== Homo sapiens MMP25 (Matrix metalloproteinase-25) ==

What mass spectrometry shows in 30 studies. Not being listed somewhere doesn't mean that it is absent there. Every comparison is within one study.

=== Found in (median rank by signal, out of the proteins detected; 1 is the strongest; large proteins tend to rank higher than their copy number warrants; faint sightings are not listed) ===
* blood neutrophils — #680 of 3900 (8 studies, middle half 540 to 810)
* neutrophils — #1100 of 3100 (4 studies, 860 to 2000)
* blood — #2100 of 3400 (1 study)
* T cells — #2400 of 4200 (2 studies, 1600 to 3300)
* bronchoalveolar lavage fluid — #3100 of 4600 (1 study)
* embryonic stem cells — #3800 of 6900 (1 study)
* pelvis bone marrow — #3500 of 5500 (1 study)
* induced pluripotent stem cells — #4400 of 7900 (4 studies, 2300 to 6400)
* CD8+ CAR-T cells — #4100 of 6400 (1 study)
* KYSE-270 cells — #5100 of 8300 (1 study)
* iPSC-derived cardiomyocytes — #6300 of 11000 (1 study)

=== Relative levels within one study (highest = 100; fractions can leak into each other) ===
* TALL-104 cells 100, HAL-01 cells 71, MHH-CALL-4 cells 66, COG-LL-317 cells 15, down to COG-LL-319h cells 7

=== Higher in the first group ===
* large extracellular vesicles isolated from blood plasma of healthy adults | 7 days storage vs immediate processing, citrate tube | quantified only in Citrate 7 d (n=3)
* brain microvessels isolated from post-mortem human cortex | development group (neonates and infants) vs children and adults | 6.3× (n=10)
* sonicate fluid from arthroplasty components removed at revision surgery from people | periprosthetic joint infection vs non-infectious arthroplasty failure | 3.6× (n=24)

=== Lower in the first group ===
* purified blood neutrophil granulocytes from humans | chronic granulomatous disease vs healthy | 1.6× (n=5)
* H9 human embryonic stem cells differentiating into induced neurons by NGN2 induction | day 1 vs day 0 of neuronal differentiation | 3.1× (n=2)
* H9 human embryonic stem cells differentiating into induced neurons by NGN2 induction | day 2 vs day 0 of neuronal differentiation | 9.7× (n=2)
* H9 human embryonic stem cells differentiating into induced neurons by NGN2 induction | day 4 vs day 0 of neuronal differentiation | 23× (n=2)
* H9 human embryonic stem cells differentiating into induced neurons by NGN2 induction | day 6 vs day 0 of neuronal differentiation | 26× (n=2); this study has 3 more such comparisons
* human iPSC-derived cells carrying doxycycline-inducible NGN2, cultured feeder-free | day 7 of neuronal induction vs undifferentiated iPSCs | quantified only in iPSC (n=3)
* human iPSC-derived cells carrying doxycycline-inducible NGN2, cultured feeder-free | day 14 of neuronal induction vs undifferentiated iPSCs | quantified only in iPSC (n=3)
* human KOLF2.1J iPSCs differentiated into neurons in culture | day 3 of neuronal differentiation vs undifferentiated iPSCs | 15× (n=5)
* human KOLF2.1J iPSCs differentiated into neurons in culture | day 14 of neuronal differentiation vs undifferentiated iPSCs | 11× (n=5)
* human KOLF2.1J iPSCs differentiated into neurons in culture | day 21 of neuronal differentiation vs undifferentiated iPSCs | 3× (n=5)
* human KOLF2.1J iPSCs differentiated into neurons in culture | day 28 of neuronal differentiation vs undifferentiated iPSCs | 130× (n=5)

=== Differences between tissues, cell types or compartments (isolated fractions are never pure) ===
* Homo sapiens | low-density vs normal-density neutrophils, both from G-CSF-treated donors | 5.6× lower (n=6)
* Homo sapiens | low-density vs normal-density neutrophils, both after surgery | 6.5× lower (n=4)